# CTNNA2 (Catenin alpha-2) in Homo sapiens (entries 1 to 205 of 410)

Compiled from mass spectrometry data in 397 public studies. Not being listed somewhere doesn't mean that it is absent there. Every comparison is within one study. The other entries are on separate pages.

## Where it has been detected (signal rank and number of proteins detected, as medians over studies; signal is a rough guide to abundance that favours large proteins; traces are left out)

premotor cortex [rank 99 of 3700 (1 study)]
esophageal epithelium [rank 180 of 2500 (1 study)]
iPSC-derived neural cells [rank 360 of 8300 (1 study)]
hippocampal graft (Homo sapiens with Mus musculus) [rank 380 of 7600 (1 study)]
prefrontal cortex [rank 320 of 5000 (2 studies, 230 to 410)]
middle temporal gyrus [rank 310 of 3200 (1 study)]
pluripotent stem cell-derived neurons [rank 350 of 4100 (1 study)]
entorhinal cortex [rank 390 of 4800 (1 study)]
cerebral cortex [rank 420 of 5500 (5 studies, 310 to 960)]
CA1 region of hippocampus [rank 430 of 5300 (1 study)]
glioblastoma tumor [rank 340 of 3100 (1 study)]
sensorimotor cortex [rank 360 of 3200 (1 study)]
iPSC-derived cortical neurons [rank 490 of 5500 (2 studies, 92 to 890)]
iPSC-derived neuronal cells [rank 630 of 7600 (1 study)]
olfactory bulb [rank 400 of 3000 (2 studies, 250 to 560)]
hippocampus [rank 480 of 4100 (4 studies, 310 to 710)]
temporal cortex [rank 520 of 4800 (2 studies)]
lens [rank 230 of 880 (2 studies, 210 to 250)]
perirhinal cortex [rank 550 of 4900 (1 study)]
iPSC-derived dopaminergic neurons [rank 760 of 8800 (1 study)]
frontal cortex [rank 490 of 3500 (6 studies, 150 to 770)]
BeWo b30 cells [rank 570 of 4000 (1 study)]
RD cells [rank 810 of 7700 (2 studies, 600 to 1000)]
HSMM-C3 cells [rank 630 of 4100 (1 study)]
retina [rank 640 of 4100 (2 studies, 550 to 720)]
SCaBER cells [rank 750 of 5400 (1 study)]
myotubes [rank 720 of 4800 (1 study)]
iPSC-derived neurons [rank 860 of 6600 (5 studies, 180 to 5600)]
dorsolateral prefrontal cortex [rank 580 of 2800 (1 study)]
urinary bladder [rank 430 of 1600 (1 study)]
parietal cortex [rank 670 of 3700 (1 study)]
BE(2)-C cells [rank 970 of 7400 (1 study)]
cortical organoids [rank 810 of 4900 (4 studies, 200 to 860)]
brain [rank 800 of 4700 (5 studies, 260 to 1400)]
sputum [rank 530 of 2000 (1 study)]
white matter [rank 600 of 2600 (5 studies, 240 to 940)]
iPSC-derived midbrain dopaminergic neurons [rank 1000 of 6800 (2 studies, 730 to 1300)]
RH36 cells [rank 790 of 4300 (1 study)]
craniopharyngioma [rank 740 of 3600 (1 study)]
occipital cortex [rank 760 of 3800 (1 study)]
glioblastoma [rank 830 of 4300 (4 studies, 510 to 6700)]
OVCAR-3 cells [rank 1100 of 7300 (1 study)]
trigeminal ganglion [rank 630 of 2300 (1 study)]
iPSC-derived cardiomyocytes [rank 1000 of 6100 (4 studies, 770 to 2000)]
amygdala [rank 550 of 1700 (1 study)]
temporal lobe [rank 820 of 3800 (1 study)]
dentate gyrus [rank 940 of 4900 (1 study)]
induced neurons [rank 1000 of 5900 (5 studies, 520 to 2200)]
iPSC-derived astrocytes [rank 1100 of 6100 (2 studies, 440 to 1700)]
MAST109 cells [rank 1300 of 8700 (1 study)]
cerebral organoids [rank 1100 of 6100 (7 studies, 620 to 2000)]
epidermal keratinocytes [rank 760 of 2900 (3 studies, 570 to 1400)]
IMR-90 cells [rank 1200 of 7500 (1 study)]
cerebellum [rank 860 of 3700 (5 studies, 320 to 1300)]
placenta [rank 740 of 2500 (1 study)]
IMR-32 cells [rank 840 of 3200 (1 study)]
midbrain organoids [rank 990 of 4400 (2 studies, 200 to 1800)]
Mast97 cells [rank 1400 of 8700 (1 study)]
lung microvascular endothelial cells [rank 1000 of 4600 (1 study)]
KCNR cells [rank 1400 of 8700 (1 study)]
colon cancer cells [rank 1200 of 6100 (1 study)]
meninges [rank 760 of 2400 (1 study)]
substantia nigra [rank 1100 of 4800 (3 studies, 540 to 1500)]
brainstem [rank 1000 of 4000 (1 study)]
KGN cells [rank 1000 of 4100 (3 studies, 720 to 1900)]
adrenal gland [rank 1300 of 6300 (3 studies, 1200 to 4200)]
endometrium [rank 1000 of 4000 (1 study)]
medulloblastoma tumor [rank 1500 of 8300 (1 study)]
motor cortex [rank 940 of 3000 (1 study)]
MKN45 cells [rank 840 of 2400 (1 study)]
high-grade glioma [rank 1000 of 3500 (2 studies, 640 to 1400)]
alveolar type 2 epithelial cells [rank 880 of 2600 (1 study)]
MCF7-TR cells [rank 970 of 3100 (1 study)]
left ventricle [rank 1300 of 5500 (2 studies, 1000 to 1600)]
TT cells [rank 1600 of 8100 (1 study)]
HFE145 cells [rank 870 of 2400 (1 study)]
pancreatic duct-like organoids [rank 1200 of 4200 (1 study)]
medulloblastoma [rank 1600 of 7700 (2 studies, 1500 to 1800)]
LNCaP cells [rank 1300 of 5000 (4 studies, 950 to 4100)]
heart [rank 1100 of 3200 (2 studies, 870 to 1300)]
spinal cord [rank 540 of 820 (1 study)]
iPSC-derived neural stem cells (Homo sapiens with Dengue virus) [rank 740 of 1500 (1 study)]
MCF10A cells [rank 1700 of 7400 (3 studies, 1400 to 2200)]
RCC4 cells [rank 1500 of 6300 (1 study)]
skin organoid epidermis [rank 1600 of 7100 (1 study)]
skin fibroblasts [rank 1200 of 3800 (3 studies, 970 to 2100)]
Purkinje cells [rank 1200 of 3400 (1 study)]
SH-SY5Y cells [rank 1800 of 7500 (11 studies, middle half 1500 to 3300)]
MKN cells [rank 960 of 2200 (1 study)]
cerebellar white matter [rank 610 of 890 (1 study)]
OMM2.5 cells [rank 1200 of 3400 (1 study)]
Hs 578T cells [rank 1500 of 5500 (1 study)]
paraganglioma [rank 1200 of 3500 (1 study)]
colorectal tumor [rank 1900 of 8000 (2 studies, 1200 to 2500)]
HaCaT cells [rank 1200 of 3200 (4 studies, 510 to 1800)]
LS1034 cells [rank 1900 of 7900 (1 study)]
BJ fibroblasts [rank 1100 of 2500 (1 study)]
OVCAR-8 cells [rank 1700 of 6000 (1 study)]
iPSC-derived neural stem cells (Homo sapiens with Zika virus) [rank 830 of 1500 (1 study)]
iPSC-derived neural stem cells [rank 850 of 1500 (1 study)]
T-47D cells [rank 1300 of 3300 (2 studies, 1000 to 1500)]
breast [rank 840 of 1400 (1 study)]
teratoma [rank 1300 of 3400 (1 study)]
colorectal cancer organoid cells [rank 1300 of 3000 (1 study)]
heart left ventricle [rank 1700 of 5500 (1 study)]
exocrine pancreas [rank 1900 of 6700 (1 study)]
pheochromocytoma cells [rank 1400 of 3600 (1 study)]
iris [rank 1200 of 2800 (1 study)]
HFE cells [rank 980 of 1700 (1 study)]
embryoid bodies [rank 2000 of 7200 (1 study)]
medulla oblongata [rank 1300 of 2900 (1 study)]
A431 cells [rank 1900 of 6200 (2 studies, 1700 to 2200)]
ovarian tumor [rank 2000 of 6800 (2 studies, 1100 to 2900)]
prostate cancer cells [rank 2200 of 8400 (2 studies, 2100 to 2400)]
hepatocyte spheroids [rank 1400 of 3100 (1 study)]
induced hepatocytes [rank 1900 of 5900 (1 study)]
A549 cells [rank 1900 of 5600 (10 studies, middle half 1300 to 2500)]
U251 cells [rank 1500 of 3600 (1 study)]
neurons [rank 1900 of 5800 (1 study)]
anus [rank 1300 of 2600 (1 study)]
fibroblasts [rank 1900 of 5700 (4 studies, 620 to 2200)]
HFFF-TERT fibroblasts (Homo sapiens with Vaccinia virus) [rank 2100 of 6900 (2 studies, 2000 to 2300)]
colon [rank 1400 of 3100 (2 studies, 1000 to 1800)]
fibroblasts (Homo sapiens with Murine respirovirus) [rank 2200 of 7300 (1 study)]
MDA-MB-415 cells [rank 1600 of 4000 (1 study)]
anterior lens capsule [rank 1900 of 5500 (1 study)]
bone marrow mesenchymal stem cells [rank 1600 of 4000 (1 study)]
cortical neurons [rank 1200 of 2200 (1 study)]
HFFF-TERT fibroblasts [rank 2200 of 6900 (2 studies, 2000 to 2300)]
brain organoids (Homo sapiens with Oropouche virus) [rank 1900 of 5200 (1 study)]
double-positive cells [rank 2000 of 5800 (1 study)]
bone marrow mesenchymal progenitor cells [rank 1500 of 3500 (1 study)]
ACH-3P cells [rank 1300 of 2600 (1 study)]
differentiated neural progenitor cells [rank 2000 of 5900 (1 study)]
NBL-S cells [rank 1700 of 3900 (1 study)]
skeletal muscle myotubes [rank 1600 of 3600 (1 study)]
SK-N-BE(2) cells [rank 2200 of 6600 (2 studies, 2000 to 2400)]
OECM-1 cells [rank 2200 of 6700 (1 study)]
embryonic stem cells [rank 2300 of 7100 (4 studies, 890 to 2900)]
frontal lobe [rank 1500 of 3000 (1 study)]
NUGC cells [rank 1300 of 2200 (1 study)]
dental pulp stem cells [rank 1800 of 4400 (1 study)]
cortical plate [rank 1400 of 2600 (1 study)]
urothelial cells (Homo sapiens with BK polyomavirus) [rank 2400 of 7500 (1 study)]
Calu-3 cells (Homo sapiens with Severe acute respiratory syndrome coronavirus 2) [rank 2100 of 5700 (2 studies, 580 to 3600)]
renal proximal tubular epithelial cells [rank 2400 of 7500 (1 study)]
neural stem cells [rank 2600 of 8400 (2 studies, 1200 to 4000)]
RPE1 cells [rank 1600 of 3000 (1 study)]
renal proximal tubular epithelial cells (Homo sapiens with BK polyomavirus) [rank 2400 of 7500 (1 study)]
HEK293T cells [rank 2400 of 7200 (8 studies, middle half 2000 to 3400)]
thyroid [rank 1300 of 2200 (1 study)]
A549-ACE2 cells [rank 1900 of 4300 (1 study)]
adipose-derived stem cells [rank 1600 of 3100 (1 study)]
HBEC3-KT cells [rank 2000 of 4600 (1 study)]
urothelial cells [rank 2500 of 7500 (1 study)]
pancreatic stellate cells [rank 1900 of 4200 (1 study)]
KYSE-270 cells [rank 2700 of 8300 (1 study)]
iPSC-derived astrocytes (Homo sapiens with JC polyomavirus) [rank 2600 of 7600 (1 study)]
22Rv1 cells [rank 2200 of 5200 (5 studies, 1300 to 4400)]
induced pluripotent stem cells [rank 2700 of 7900 (8 studies, middle half 2000 to 4100)]
glioblastoma primary cells [rank 1700 of 3200 (1 study)]
pluripotent stem cells [rank 2300 of 5600 (1 study)]
OV231 cells [rank 2600 of 7200 (1 study)]
oral squamous cell carcinoma [rank 2100 of 4600 (1 study)]
HEK293 cells [rank 2300 of 5700 (10 studies, middle half 1300 to 2700)]
tumor interstitial fluid [rank 1500 of 2200 (1 study)]
A549-ACE2 cells (Homo sapiens with Severe acute respiratory syndrome-related coronavirus) [rank 2100 of 4800 (1 study)]
stem cell-derived cardiomyocyte aggregates [rank 1900 of 4000 (1 study)]
bone marrow mesenchymal stromal cells [rank 2400 of 5800 (1 study)]
neural progenitor cells [rank 2500 of 6700 (2 studies, 2000 to 3100)]
COR-L24 cells [rank 2900 of 8500 (1 study)]
A549-ACE2 cells (Homo sapiens with Severe acute respiratory syndrome coronavirus 2) [rank 2200 of 4800 (1 study)]
choroid plexus organoids [rank 2500 of 6300 (1 study)]
neuroepithelial stem cells [rank 1800 of 3200 (1 study)]
fibroblasts (Homo sapiens with Human betaherpesvirus 5) [rank 2600 of 6900 (1 study)]
SK-MEL-147 cells [rank 2800 of 8000 (1 study)]
iPSC-derived cardiac cells [rank 2700 of 6800 (1 study)]
MCF-7 cells [rank 2200 of 4700 (13 studies, middle half 1000 to 3900)]
NCI-H1975 cells [rank 2900 of 7900 (1 study)]
pancreatic tumor epithelium [rank 1800 of 3200 (1 study)]
HFFF-TERT fibroblasts (Homo sapiens with human cytomegalovirus) [rank 2500 of 5800 (1 study)]
HFFF-TERT fibroblasts (Homo sapiens with Human betaherpesvirus 5) [rank 2900 of 7800 (1 study)]
foreskin fibroblasts [rank 3100 of 9000 (1 study)]
cardiac organoids [rank 2700 of 6600 (1 study)]
patient-derived glioblastoma cells [rank 2100 of 4100 (1 study)]
dermal fibroblasts [rank 2700 of 6400 (3 studies, 1700 to 3700)]
telencephalic organoids [rank 2600 of 5900 (1 study)]
colon goblet cells [rank 2800 of 6800 (1 study)]
adrenal medulla [rank 1700 of 2400 (1 study)]
neuroblastoma cells [rank 2100 of 3800 (1 study)]
pancreas [rank 1700 of 2600 (4 studies, 640 to 2500)]
AC16 cells [rank 2700 of 6500 (2 studies, 2100 to 3400)]
tumor [rank 2700 of 6200 (1 study)]
WaGa cells (Homo sapiens with Merkel cell polyomavirus) [rank 2200 of 4200 (1 study)]
ovary [rank 2100 of 3600 (2 studies, 1400 to 2700)]
BT-20 cells [rank 2200 of 4000 (1 study)]
HCT116 cells [rank 2400 of 4700 (12 studies, middle half 1800 to 2800)]
SU.86.86 cells [rank 3100 of 7900 (1 study)]
cholangiocytes [rank 3000 of 7500 (1 study)]
brainstem organoids [rank 1900 of 3000 (1 study)]
SW620 cells [rank 1800 of 2600 (1 study)]
SK-N-BE(2) cells (Homo sapiens with Human alphaherpesvirus 3) [rank 2600 of 5600 (1 study)]
placental villi [rank 2000 of 3200 (1 study)]
diffuse intrinsic pontine glioma cells [rank 2300 of 4100 (1 study)]
keratinocytes [rank 2300 of 4300 (1 study)]